Title: Saccharomyces cerevisiae Vacuolar basic amino acid transporter 1 (VBA1) [Q04301]

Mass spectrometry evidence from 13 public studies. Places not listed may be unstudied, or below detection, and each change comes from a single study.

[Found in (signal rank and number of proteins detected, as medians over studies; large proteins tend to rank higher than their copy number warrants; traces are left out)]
cultured cells — rank 2100 of 3800 (7 studies, 560 to 2400)

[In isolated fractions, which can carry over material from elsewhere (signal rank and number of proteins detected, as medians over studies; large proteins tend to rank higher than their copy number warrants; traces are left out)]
cultured cells, vacuolar membrane — rank 250 of 2600 (1 study)
cultured cells, ER membranes, Elo3 immunoisolation — rank 470 of 2100 (1 study)
cultured cells, ER membranes, Rtn1 immunoisolation — rank 610 of 2300 (1 study)

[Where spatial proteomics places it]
vacuole — yeast cells

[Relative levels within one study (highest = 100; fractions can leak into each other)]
fractions of cultured cells: 6,000 g pellet 100, 3,000 g pellet 38, 12,000 g pellet 36, 1,000 g pellet 24, down to 24,000 g pellet 10

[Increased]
nitrogen limitation (C/N 30) vs carbon limitation, in Saccharomyces cerevisiae chemostat cultures at dilution rate 0.2 per hour: 10× (n=2)
nitrogen limitation (C/N 50) vs carbon limitation, in Saccharomyces cerevisiae chemostat cultures at dilution rate 0.2 per hour: 11× (n=2)
nitrogen limitation (C/N 115) vs carbon limitation, in Saccharomyces cerevisiae chemostat cultures at dilution rate 0.2 per hour: 11× (n=2)

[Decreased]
atg13 deletion vs wild type, both under nitrogen starvation, in Saccharomyces cerevisiae W303-derived yeast cells: 2.4× (n=3)
atg13 pho81 double deletion vs wild type, both under nitrogen starvation, in Saccharomyces cerevisiae W303-derived yeast cells: 2.5× (n=3)

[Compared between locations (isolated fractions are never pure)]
Elo3-isolated ER membranes vs whole cell lysate, in Saccharomyces cerevisiae cells expressing Elo3 bait grown in SCD complete medium: 16× higher (n=3)
Rtn1-isolated ER membranes vs whole cell lysate, in Saccharomyces cerevisiae cells expressing Rtn1 bait grown in SCD complete medium: 12× higher (n=3)